Title: Bos taurus Large ribosomal subunit protein P2 (RPLP2)

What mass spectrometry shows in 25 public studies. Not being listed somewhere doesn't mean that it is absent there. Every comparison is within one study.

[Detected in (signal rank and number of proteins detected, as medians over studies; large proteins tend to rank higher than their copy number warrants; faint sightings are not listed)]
- testis [no. 84 of 4400 (1 study)]
- cumulus cells [no. 120 of 2100 (1 study)]
- MDBK cells (Bos taurus with Caprine alphaherpesvirus 1) [no. 150 of 3100 (1 study)]
- corpus luteum [no. 110 of 1700 (1 study)]
- MDBK cells [no. 160 of 3100 (1 study)]
- blastocyst [no. 160 of 2200 (2 studies, 140 to 180)]
- endometrial epithelial cells [no. 180 of 1700 (1 study)]
- anterior pituitary [no. 380 of 3800 (1 study)]
- foodcrust [no. 110 of 230 (1 study)]
- 4-6 cell embryo [no. 320 of 1600 (1 study)]
- embryo [no. 340 of 1700 (1 study)]
- granulosa cells [no. 560 of 4100 (1 study)]
- 8-12 cell embryo [no. 360 of 1600 (1 study)]
- oocytes [no. 290 of 560 (1 study)]
- rumen epithelium [no. 720 of 3000 (1 study)]
- skeletal muscle [no. 450 of 940 (1 study)]
- rumen wall [no. 360 of 560 (1 study)]
- myoblasts [no. 1100 of 4800 (1 study)]
- cerebral cortex [no. 630 of 1200 (1 study)]
- arcuate nucleus [no. 1400 of 4300 (1 study)]
- submandibular gland [no. 1800 of 3100 (1 study)]

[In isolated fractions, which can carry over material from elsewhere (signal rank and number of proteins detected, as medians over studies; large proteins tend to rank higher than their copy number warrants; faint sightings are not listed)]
- oviduct, decellularized extracellular matrix [no. 110 of 2500 (1 study)]
- endometrium, decellularized extracellular matrix [no. 140 of 1900 (1 study)]
- ovarian cortex, decellularized extracellular matrix [no. 160 of 1900 (1 study)]
- heart, mitochondria [no. 240 of 3500 (1 study)]
- ovarian medulla, decellularized extracellular matrix [no. 220 of 2200 (1 study)]
- liver, membranes [no. 190 of 1000 (1 study)]
- fetal bovine serum, small extracellular vesicles [no. 200 of 800 (1 study)]
- rod outer segments, membranes [no. 450 of 2900 (1 study)]
- uterine fluid, extracellular vesicles [no. 310 of 1200 (1 study)]

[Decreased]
- estrous cycle day 8-12 vs day 5-7 — corpus luteum of German Fleckvieh dairy cows — 1.5x (n=8)
- pregnancy month >7 vs month 1-2 — corpus luteum of German Fleckvieh dairy cows — 2.3x (n=8)
- conventional differentiation medium vs undifferentiated myoblasts in myoblast medium — primary bovine myoblast lines derived from skeletal muscle and expanded in culture — 1.4x (n=2)